aroK (Shikimate kinase), Bacillus subtilis

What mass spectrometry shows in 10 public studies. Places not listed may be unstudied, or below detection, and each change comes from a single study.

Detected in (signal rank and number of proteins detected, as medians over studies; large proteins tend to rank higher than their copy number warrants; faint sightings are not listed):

spores; no. 660 of 1800 (1 study)
pellicle biofilm; no. 910 of 2500 (1 study)
spores and germinating cells; no. 780 of 1500 (1 study)
cultured cells; no. 970 of 1700 (7 studies, 600 to 1100)

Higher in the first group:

3% ethanol (60 min) vs untreated, in stressosome deletion strain [Bacillus subtilis PY79 cells with clean deletion of rsbRA-rsbS and all other stressosome components]: 2.2-fold (n=3)
60 min at 54 °C vs before heat shock, ymcA deletion [Bacillus subtilis cultures grown in LB medium at 37 °C]: 2.4-fold (n=3)
transition phase vs late exponential phase, (p)ppGpp0 ymcA double mutant [Bacillus subtilis 168 cells grown in LB]: quantified only in ppGpp0 ΔymcA transition (n=4)